== Arabidopsis thaliana GYRBM DNA gyrase subunit B, mitochondrial ==

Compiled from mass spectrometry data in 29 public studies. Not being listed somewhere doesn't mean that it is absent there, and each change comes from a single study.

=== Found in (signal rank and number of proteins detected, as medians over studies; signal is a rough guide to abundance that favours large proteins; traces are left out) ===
seed: #1200 of 7800 (1 study)
mature pollen: #1000 of 3700 (1 study)
whole plant: #1400 of 4900 (3 studies, 1300 to 6500)
cell suspension culture: #1500 of 4800 (1 study)
root: #2000 of 6200 (4 studies, 1300 to 2700)
seedling: #2100 of 5400 (7 studies, 1200 to 2700)
cultured cells: #1700 of 3500 (3 studies, 1300 to 1800)
shoot: #2100 of 4400 (3 studies, 1400 to 2300)
rosette: #2000 of 3800 (3 studies, 420 to 2100)
leaf: #2200 of 3800 (2 studies, 1900 to 2500)

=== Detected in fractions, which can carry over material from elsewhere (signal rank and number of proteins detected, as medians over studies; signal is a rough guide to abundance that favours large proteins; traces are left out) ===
inflorescence, nuclei-enriched extract: #500 of 3200 (1 study)

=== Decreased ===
72 h white light vs 0 h (etiolated) — whole seedlings of Arabidopsis thaliana Col-0 grown 3 days in the dark — 6.2x (n=3)
96 h white light vs 0 h (etiolated) — whole seedlings of Arabidopsis thaliana Col-0 grown 3 days in the dark — 9.9x (n=3)
nitrogen starvation vs control with nitrogen — Arabidopsis thaliana Col-0 plants — 2.7x (n=4)
carbon starvation vs control with carbon, in atg5 knockout — Arabidopsis thaliana plants — 1.7x (n=4)
nitrogen starvation vs control with nitrogen, in atg5 knockout — Arabidopsis thaliana plants — 2.1x (n=4)
nitrogen starvation vs control with nitrogen, in atg7 knockout — Arabidopsis thaliana plants — 3.4x (n=4)

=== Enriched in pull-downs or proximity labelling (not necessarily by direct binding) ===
YFP-RH3 pull-down vs untransformed control, Pst DC3000 (HopZ1a) inoculated — anti-GFP pull-downs from leaves of adult Arabidopsis thaliana plants inoculated with Pseudomonas syringae pv. tomato DC3000 (HopZ1a) — quantified only in RH3 HopZ1a (n=3)
mtIF3-HA pull-down vs wild-type control pull-down — anti-HA pull-downs from mitochondria purified from Arabidopsis thaliana — quantified only in mtIF3-HA (n=2)
ACINUS-VENUS-TurboID pull-down vs YFP-TurboID control pull-down — anti-GFP pull-downs from nucleus-enriched extracts of 10-day-old Arabidopsis thaliana seedlings — quantified only in ACINUS bait (n=3)